# Drosophila melanogaster Dmel\CG13324, Salivary secreted peptide [A1Z979]

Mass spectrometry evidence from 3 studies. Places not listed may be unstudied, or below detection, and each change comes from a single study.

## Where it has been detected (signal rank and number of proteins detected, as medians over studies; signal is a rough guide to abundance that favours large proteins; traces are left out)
- larva — no. 950 of 5100 (2 studies, 380 to 1500)
- prepupa — no. 1600 of 6900 (1 study)

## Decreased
- dissected guts of adult female Drosophila melanogaster | P. entomophila infection (16 h) vs uninfected | 1.6x (n=5)